## Polar metabolites identified in tumour-infiltrating myeloid cells from human glioblastoma

Myeloid cells that infiltrate glioblastoma were isolated from patients' resected tumours by magnetic bead selection. They were extracted for small polar metabolites, which were identified by hydrophilic interaction chromatography with tandem mass spectrometry. The study proposes that these tumour-associated myeloid cells make creatine, starting with the enzyme glycine amidinotransferase, which catalyses the first step of its synthesis. It further proposes that they pass the creatine to tumour cells, which take it up through the transporter SLC6A8.

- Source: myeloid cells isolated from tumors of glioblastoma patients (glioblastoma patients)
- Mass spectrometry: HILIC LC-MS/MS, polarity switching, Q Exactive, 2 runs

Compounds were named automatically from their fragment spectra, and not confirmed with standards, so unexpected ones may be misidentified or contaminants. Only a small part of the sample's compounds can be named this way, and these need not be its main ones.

Name	Runs identified in
Arginine	2/2
Citric acid	2/2
Cystathionine	2/2
Malic acid	2/2
Methionine	2/2
N1-Acetylspermine	2/2
Nicotinamide	2/2
Phenylalanine	2/2
Phosphocholine	2/2
Proline	2/2
Spermidine	2/2
Taurine	2/2
Adenosine	1/2
Aspartic acid	1/2
Dehydroascorbic acid	1/2
Histamine	1/2
IMP	1/2
Pantothenic acid	1/2
S-Adenosylmethionine	1/2
Spaglumic acid	1/2
Spermine	1/2
Threonic acid	1/2
UDP	1/2

Alongside amino acids, polyamines and phosphocholine, the list includes S-adenosylmethionine and cystathionine from methionine and transsulfuration metabolism, plus taurine. Spaglumic acid (N-acetylaspartylglutamate) is a peptide abundant in brain, so it may come from the surrounding tissue rather than from the myeloid cells themselves. Creatine does not appear in this short, identification-based list, which does not rule out its presence.